**Dynamin-2 (DNM2), Sus scrofa**

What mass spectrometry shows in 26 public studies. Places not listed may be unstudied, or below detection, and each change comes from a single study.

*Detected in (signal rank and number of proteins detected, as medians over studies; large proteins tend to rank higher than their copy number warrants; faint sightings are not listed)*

caudate nucleus — #210 of 5100 (1 study)
stomach fundus — #290 of 2400 (1 study)
endometrium — #450 of 5100 (1 study)
lung lower lobe — #470 of 3200 (1 study)
lung upper lobe — #470 of 2900 (1 study)
anterior pituitary cells — #760 of 6400 (1 study)
kidney — #580 of 3300 (1 study)
left ventricle — #700 of 5000 (1 study)
distal colon — #580 of 3200 (1 study)
proximal colon — #630 of 3500 (1 study)
stomach pylorus — #590 of 3000 (1 study)
right ventricle — #780 of 5000 (1 study)
duodenum — #660 of 3500 (1 study)
pancreatic ductal organoids — #1000 of 8300 (1 study)
airway leukocytes — #560 of 2400 (1 study)
left atrium — #840 of 5200 (1 study)
right atrium — #850 of 5200 (1 study)
lung — #770 of 4200 (2 studies, 500 to 1000)
pancreas — #960 of 6500 (2 studies, 850 to 1100)
artery — #560 of 2100 (1 study)
cecum — #740 of 3500 (1 study)
granulosa cells — #780 of 3700 (2 studies, 640 to 920)
peripheral blood mononuclear cells — #690 of 2800 (1 study)
jejunum — #490 of 1300 (1 study)
small intestine submucosa — #540 of 1300 (1 study)
jejunum (Sus scrofa domesticus with Porcine epidemic diarrhea virus) — #530 of 1300 (1 study)
longissimus dorsi muscle — #1100 of 5100 (1 study)
lung — #1100 of 4600 (1 study)
jejunum — #970 of 3500 (1 study)
cerebral cortex — #1100 of 4600 (1 study)
ileum — #1000 of 3300 (1 study)
vocal fold — #790 of 1600 (1 study)
liver — #1500 of 5600 (1 study)
breast — #1000 of 2200 (1 study)
heart left ventricle — #1400 of 3500 (1 study)
skeletal muscle — #1300 of 3000 (1 study)
heart — #1200 of 2400 (1 study)

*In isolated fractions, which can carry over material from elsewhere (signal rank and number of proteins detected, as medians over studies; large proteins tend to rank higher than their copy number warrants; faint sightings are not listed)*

gastric parietal cells, tubulovesicles — #490 of 2400 (1 study)
seminal plasma, extracellular vesicles — #430 of 1800 (1 study)
artery, decellularized extracellular matrix — #540 of 2400 (1 study)
gastric parietal cells, stimulation-associated vesicles — #620 of 2400 (1 study)